Homo sapiens LBR (Delta(14)-sterol reductase LBR) (entries 1 to 256 of 1024)

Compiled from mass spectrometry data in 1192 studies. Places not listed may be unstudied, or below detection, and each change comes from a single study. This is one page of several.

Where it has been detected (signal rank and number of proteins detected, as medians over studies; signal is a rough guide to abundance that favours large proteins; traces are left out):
CD8+ CAR-T cells; rank 140 of 6400 (1 study)
B-ALL cells; rank 98 of 1800 (1 study)
CHP-212 cells; rank 120 of 1900 (1 study)
CD4+ CAR-T cells; rank 260 of 5100 (1 study)
thymus; rank 200 of 3100 (1 study)
intermediate monocytes; rank 240 of 4100 (1 study)
Huh7 cells (Homo sapiens with Severe acute respiratory syndrome coronavirus 2); rank 340 of 7600 (1 study)
blood neutrophils; rank 240 of 3500 (10 studies, middle half 190 to 340)
neural stem cells; rank 370 of 8400 (2 studies)
OCI-AML2 cells; rank 300 of 5200 (2 studies, 210 to 380)
293T cells (Homo sapiens with Severe acute respiratory syndrome coronavirus 2); rank 370 of 7600 (1 study)
Calu-3 cells; rank 370 of 7400 (2 studies, 140 to 610)
SKM-1 cells; rank 340 of 6000 (1 study)
SW1463 cells; rank 410 of 8600 (1 study)
AML blasts; rank 340 of 5800 (2 studies, 290 to 390)
peripheral blood AML blasts; rank 340 of 5500 (1 study)
ACH-3P cells; rank 240 of 2600 (1 study)
CD4+ T cells; rank 260 of 2700 (5 studies, 87 to 570)
pelvis; rank 370 of 5400 (1 study)
T-REx-293 cells; rank 420 of 7100 (2 studies, 330 to 510)
monocytes (Homo sapiens with Zika virus); rank 270 of 2800 (1 study)
diffuse intrinsic pontine glioma cells; rank 260 of 2600 (1 study)
gastric cancer cell lines; rank 440 of 7500 (1 study)
LS180 cells; rank 540 of 11000 (1 study)
SIG-M5 cells; rank 400 of 5800 (1 study)
NALM-6 cells; rank 480 of 8100 (1 study)
HMy2.C1R cells; rank 470 of 7700 (1 study)
KM12L4a cells; rank 410 of 5600 (1 study)
prostate cancer cells; rank 460 of 7100 (3 studies, 310 to 620)
proximal tubular epithelial cells; rank 440 of 6400 (1 study)
ME-1 cells; rank 420 of 5800 (1 study)
Flp-In T-REx 293 cells; rank 510 of 8300 (1 study)
naive T cells; rank 420 of 5400 (1 study)
SF188 cells; rank 300 of 2800 (1 study)
CD4+CCR6+ T cells; rank 410 of 5000 (1 study)
MM6 cells; rank 460 of 5900 (1 study)
KG-1 cells; rank 470 of 6000 (1 study)
naive B cells; rank 350 of 3300 (2 studies)
PSN1 cells; rank 580 of 8900 (1 study)
CD8+ T cell clones; rank 330 of 2800 (1 study)
HEK293 Flp-In cells; rank 580 of 8400 (1 study)
Huh7 cells (Homo sapiens with SARS coronavirus); rank 510 of 6500 (1 study)
activated CD4+ T cells; rank 380 of 3400 (1 study)
sputum; rank 330 of 2600 (1 study)
regulatory T cells; rank 360 of 3100 (1 study)
Merkel cell carcinoma xenograft tumor (Homo sapiens with Mus musculus); rank 680 of 11000 (1 study)
bone marrow; rank 410 of 3800 (2 studies, 300 to 520)
low-grade serous ovarian cancer cells; rank 380 of 3400 (1 study)
conventional CD4+ T cells; rank 360 of 3000 (1 study)
GSC456 glioblastoma stem cells; rank 560 of 7000 (1 study)
peripheral blood leukemia cells; rank 500 of 5600 (3 studies, 370 to 550)
B cells; rank 360 of 2900 (3 studies, 310 to 380)
pelvis bone marrow; rank 500 of 5500 (1 study)
neutrophils; rank 380 of 3100 (4 studies, 150 to 850)
Burkitt lymphoma tumor; rank 480 of 4900 (1 study)
BE(2)-C cells; rank 510 of 5400 (2 studies, 430 to 580)
vertebra; rank 520 of 5700 (1 study)
HD-MB03 cells; rank 460 of 4300 (2 studies, 400 to 520)
prostate tumor orthograft (Homo sapiens with Mus musculus); rank 380 of 3000 (1 study)
CD3+ T cells; rank 390 of 3100 (1 study)
NB4 cells; rank 500 of 4900 (2 studies, 230 to 760)
OV231 cells; rank 620 of 7200 (1 study)
umbilical cord blood; rank 350 of 2200 (1 study)
gastric tumor tissue immune cells; rank 300 of 1600 (1 study)
frontal lobe; rank 410 of 3000 (1 study)
HPB-ALL cells; rank 430 of 3200 (1 study)
peripheral blood mononuclear cells; rank 590 of 5900 (5 studies, 300 to 2400)
H460 cells; rank 530 of 4800 (2 studies, 280 to 780)
CD34+ bone marrow cells; rank 490 of 4100 (1 study)
colon organoids; rank 570 of 5400 (2 studies, 290 to 850)
Mono-Mac-6 cells; rank 610 of 6000 (1 study)
memory T cells; rank 580 of 5500 (1 study)
U1 cells (Homo sapiens with Human immunodeficiency virus 1); rank 630 of 6400 (1 study)
iPSC-derived cardioids; rank 540 of 4600 (1 study)
RS4;11 cells; rank 610 of 5800 (1 study)
OCI-AML3 cells; rank 530 of 4300 (3 studies, 310 to 780)
KM12 cells; rank 600 of 5500 (2 studies, 330 to 880)
CD8+ T cells; rank 420 of 2600 (3 studies, 290 to 1200)
induced regulatory T cells; rank 480 of 3500 (1 study)
iPSC-derived neural cells; rank 740 of 8300 (1 study)
EOL-1 cells; rank 630 of 5900 (1 study)
T-ALL cells; rank 570 of 4800 (2 studies, 360 to 770)
PL-21 cells; rank 620 of 5700 (1 study)
neural progenitor cells; rank 670 of 6500 (4 studies, 530 to 810)
DU145 cells; rank 660 of 6200 (2 studies, 470 to 840)
T cells; rank 530 of 4000 (7 studies, 270 to 750)
low-density neutrophils; rank 470 of 3200 (1 study)
brain organoids (Homo sapiens with Oropouche virus); rank 610 of 5200 (1 study)
HEK293 cells; rank 660 of 5900 (49 studies, middle half 380 to 870)
U937 cells; rank 620 of 5400 (6 studies, 500 to 1100)
colon goblet cells; rank 700 of 6800 (1 study)
Calu-3 cells (Homo sapiens with Severe acute respiratory syndrome coronavirus 2); rank 740 of 7400 (4 studies, 200 to 1600)
pericytes; rank 690 of 6500 (1 study)
KM12SM cells; rank 720 of 6700 (1 study)
JHOC-5 cells; rank 730 of 6900 (2 studies, 520 to 940)
K562 cells; rank 690 of 6000 (22 studies, middle half 440 to 1000)
LN-18 cells; rank 420 of 2300 (1 study)
A673 cells; rank 690 of 5900 (2 studies, 430 to 940)
Huh-7 Lunet cells; rank 470 of 2700 (1 study)
Huh7 cells (Homo sapiens with MERS coronavirus); rank 740 of 6900 (1 study)
OCI-AML5 cells; rank 690 of 5900 (1 study)
Hep3B2.1-7 cells; rank 730 of 6600 (1 study)
skeletal muscle interstitial fluid; rank 180 of 380 (1 study)
HL-60 cells; rank 670 of 5400 (5 studies, 270 to 1100)
iPSC-derived neuronal cells; rank 800 of 7600 (1 study)
SEM cells; rank 830 of 8100 (1 study)
MOLM-13 cells; rank 710 of 5800 (3 studies, 400 to 1000)
enteroids; rank 740 of 6300 (1 study)
SU-DIPGXIII cells; rank 480 of 2600 (1 study)
PLB-985 cells; rank 730 of 5900 (1 study)
iPSC-derived astrocytes (Homo sapiens with JC polyomavirus); rank 830 of 7600 (1 study)
A431 cells; rank 840 of 7900 (3 studies, 810 to 1300)
TIG-3 cells; rank 790 of 6700 (1 study)
trophectoderm-like cells; rank 900 of 8600 (1 study)
LUHMES cells; rank 660 of 4700 (2 studies, 480 to 850)
SW620 cells; rank 790 of 6500 (5 studies, 730 to 1100)
MelJuSo cells; rank 690 of 5000 (2 studies, 370 to 1000)
peripheral blood leukocytes; rank 620 of 4100 (1 study)
differentiated neural progenitor cells; rank 750 of 5900 (1 study)
leukemic stem/progenitor cells; rank 860 of 7800 (1 study)
ML-2 cells; rank 750 of 5800 (1 study)
Kasumi-1 cells; rank 660 of 4500 (3 studies, 550 to 2500)
oral squamous cell carcinoma; rank 660 of 4600 (1 study)
HEK293T cells; rank 720 of 5400 (44 studies, middle half 540 to 1100)
SD-1 cells; rank 750 of 5700 (1 study)
MFM223 and MDA-MB-231 cells; rank 830 of 6900 (1 study)
IGROV1 cells; rank 720 of 5200 (1 study)
VCaP cells; rank 790 of 6300 (2 studies, 730 to 850)
HAP1 cells; rank 840 of 7000 (12 studies, middle half 630 to 1200)
CaOV3 cells; rank 720 of 5000 (1 study)
KG-1a cells; rank 780 of 6000 (1 study)
iPSC-derived cardiac cells; rank 840 of 6800 (1 study)
NUGC-4 cells; rank 490 of 2300 (1 study)
OPM-2 cells; rank 920 of 8100 (1 study)
cultured cancer cells; rank 930 of 8300 (1 study)
KM12C cells; rank 840 of 6800 (1 study)
acute myeloid leukemia cells; rank 670 of 4300 (1 study)
colorectal adenoma; rank 740 of 5200 (2 studies, 380 to 1100)
giant cell tumor of bone cells; rank 870 of 7000 (1 study)
monocytes; rank 560 of 2900 (4 studies, 250 to 710)
liver metastasis; rank 870 of 7000 (1 study)
glioma stem cells; rank 870 of 7000 (3 studies, 550 to 1800)
double-positive cells; rank 790 of 5800 (1 study)
metastatic pancreatic ductal adenocarcinoma tumor; rank 870 of 7000 (1 study)
RPMI-8226 cells; rank 720 of 4900 (3 studies, 400 to 1200)
1BR3-hTERT cells; rank 900 of 7400 (1 study)
ventricular zone; rank 540 of 2600 (1 study)
H1944 cells; rank 540 of 2700 (1 study)
QBI-293 cells; rank 880 of 7000 (1 study)
vertebra bone marrow; rank 790 of 5400 (1 study)
MM.1S cells; rank 800 of 5600 (8 studies, middle half 730 to 1400)
medulloblastoma tumor; rank 980 of 8300 (1 study)
SET-2 cells; rank 830 of 5900 (1 study)
astrocytes (Homo sapiens with Human immunodeficiency virus 1 with Severe acute respiratory syndrome coronavirus 2); rank 820 of 5600 (1 study)
iPSC-derived podocytes; rank 640 of 3400 (1 study)
DAOY cells; rank 850 of 5900 (2 studies, 440 to 1300)
patient-derived tumoroids; rank 900 of 6600 (1 study)
neurons; rank 840 of 5800 (1 study)
induced hepatocytes; rank 850 of 5900 (1 study)
IMR-90 cells; rank 960 of 7500 (1 study)
KBM-7 cells; rank 970 of 7500 (1 study)
mobilized peripheral blood CD34+ cells; rank 1000 of 8300 (1 study)
AML cells; rank 850 of 5800 (4 studies, 300 to 2300)
Caco-2 cells; rank 780 of 4900 (6 studies, 240 to 4500)
SaOS-2 cells; rank 940 of 7000 (1 study)
astrocytes (Homo sapiens with Severe acute respiratory syndrome coronavirus 2); rank 840 of 5600 (1 study)
LS1034 cells; rank 1000 of 7900 (1 study)
AGS cells; rank 820 of 5300 (3 studies, 550 to 1500)
leukocytes; rank 340 of 880 (1 study)
293T cells; rank 840 of 5400 (2 studies, 360 to 1300)
LNCaP AI cells; rank 950 of 6700 (1 study)
TT cells; rank 1000 of 8100 (1 study)
BLM cells; rank 1000 of 7700 (1 study)
MKL-1 cells (Homo sapiens with Merkel cell polyomavirus); rank 730 of 3900 (1 study)
UT-7 cells; rank 900 of 5900 (1 study)
HSMM-C3 cells; rank 750 of 4100 (1 study)
H441 cells; rank 1000 of 7600 (3 studies, 800 to 1100)
ES-2 cells; rank 810 of 4800 (1 study)
PANC-1 cells; rank 1000 of 7800 (3 studies, 28 to 1800)
T24 cells; rank 940 of 6400 (2 studies, 850 to 1000)
MOLT-4 cells; rank 880 of 5600 (2 studies, 710 to 1100)
Jurkat cells; rank 940 of 6200 (17 studies, middle half 620 to 1100)
osteosarcoma cells; rank 1000 of 7100 (1 study)
JeKo-1 cells; rank 890 of 5500 (1 study)
P12-ICHIKAWA cells; rank 690 of 3300 (1 study)
N/TERT-1 keratinocytes; rank 990 of 6900 (1 study)
Expi293F cells; rank 700 of 3400 (1 study)
MEG-01 cells; rank 1000 of 7300 (2 studies, 960 to 1100)
hCMEC/D3 cells; rank 900 of 5500 (2 studies, 720 to 1100)
brain endothelial cells; rank 1100 of 8500 (1 study)
iPSC-derived dopaminergic neurons; rank 1100 of 8800 (1 study)
blood; rank 710 of 3400 (1 study)
neuroblastoma cells; rank 640 of 2700 (2 studies, 430 to 840)
ERα-CALUX cells; rank 840 of 4700 (1 study)
HT-29 cells; rank 1000 of 7100 (6 studies, 260 to 2300)
HEK293T cells (Homo sapiens with Severe acute respiratory syndrome coronavirus 2); rank 890 of 5200 (1 study)
GP2d cells; rank 970 of 6200 (1 study)
pericytes (Homo sapiens with Human immunodeficiency virus 1 with Severe acute respiratory syndrome coronavirus 2); rank 990 of 6500 (1 study)
ovarian clear cell carcinoma cells; rank 960 of 6100 (1 study)
intestinal epithelial cell monolayers; rank 920 of 5500 (1 study)
skull; rank 810 of 4200 (2 studies, 660 to 960)
colorectal cancer organoids; rank 990 of 6200 (3 studies, 710 to 990)
RH36 cells; rank 820 of 4300 (1 study)
KURAMOCHI cells; rank 890 of 5100 (1 study)
SK-N-BE(2)-C cells; rank 870 of 4700 (1 study)
HEL92.1.7 cells; rank 960 of 5800 (1 study)
A2780 cells; rank 1100 of 7300 (3 studies, 370 to 2800)
HEK293A cells; rank 850 of 4400 (1 study)
THP-1 cells; rank 880 of 4600 (18 studies, middle half 720 to 1100)
pancreatic tumor; rank 1200 of 8200 (2 studies, 1100 to 1200)
PEER cells; rank 750 of 3400 (1 study)
pericytes (Homo sapiens with Severe acute respiratory syndrome coronavirus 2); rank 1000 of 6500 (1 study)
RD cells; rank 1100 of 7700 (2 studies, 850 to 1400)
Huh1 cells; rank 990 of 5900 (2 studies, 820 to 1200)
hESC-derived organoids; rank 1100 of 7200 (1 study)
HCC38 cells; rank 410 of 960 (1 study)
SeAx cells; rank 770 of 3500 (1 study)
CCRF-CEM cells; rank 790 of 3600 (1 study)
liver endothelial cells; rank 1200 of 8400 (1 study)
CD34+ hematopoietic stem/progenitor cells; rank 1100 of 7000 (1 study)
SUIT-2 cells; rank 660 of 2500 (1 study)
THP-1 macrophages; rank 840 of 4000 (10 studies, middle half 480 to 980)
MCF10A cells; rank 1000 of 5600 (9 studies, middle half 820 to 1100)
OCI cells; rank 720 of 2900 (1 study)
Ramos cells; rank 900 of 4500 (5 studies, 260 to 2900)
embryonic stem cells; rank 1100 of 7100 (6 studies, 750 to 2100)
medulloblastoma; rank 1200 of 7700 (2 studies, 940 to 1400)
Huh7 cells; rank 1100 of 6900 (13 studies, middle half 720 to 1200)
AC16 cells; rank 1100 of 6500 (2 studies, 1000 to 1200)
SUIT-2.028 cells; rank 570 of 1700 (1 study)
HPAF-II cells; rank 710 of 2700 (3 studies, 710 to 860)
A549-ACE2 cells (Homo sapiens with Severe acute respiratory syndrome coronavirus 2); rank 1100 of 5700 (3 studies, 1000 to 2500)
transplanted colon organoids; rank 960 of 4700 (1 study)
SK-MEL-147 cells; rank 1200 of 8000 (1 study)
pleura; rank 1000 of 5500 (1 study)
embryoid bodies; rank 1200 of 7200 (1 study)
A549-ACE2 cells; rank 1100 of 5700 (3 studies, 920 to 2300)
3D bone model; rank 820 of 3300 (1 study)
NCI-H23 cells; rank 1100 of 5400 (2 studies, 960 to 1100)
kidney endothelial cells; rank 1300 of 8500 (1 study)
MOLT-16 cells; rank 830 of 3400 (1 study)
iPSC-derived microglia; rank 1200 of 6500 (3 studies, 750 to 2100)
U2OS cells; rank 990 of 4800 (20 studies, middle half 800 to 1500)
tumor pericytes; rank 1100 of 5600 (1 study)
SUP-T1 cells; rank 750 of 2700 (2 studies, 620 to 880)
liver sinusoidal endothelial cells; rank 1200 of 6800 (1 study)
SU.86.86 cells; rank 1300 of 7900 (1 study)
OE33 cells; rank 990 of 4600 (2 studies, 800 to 1200)
spleen; rank 830 of 3200 (1 study)
KYSE-270 cells; rank 1300 of 8300 (1 study)
mature monocyte-derived dendritic cells; rank 910 of 3800 (1 study)
pluripotent stem cell-derived neurons; rank 940 of 4100 (1 study)
OVCAR-3 cells; rank 1300 of 7300 (3 studies, 1200 to 1600)
mature monocyte-derived dendritic cells (Homo sapiens with human herpesvirus 2); rank 920 of 3800 (1 study)
A549 cells (Homo sapiens with Influenza A virus); rank 1300 of 7100 (4 studies, 710 to 2000)
CuFi-5 cells; rank 910 of 3700 (1 study)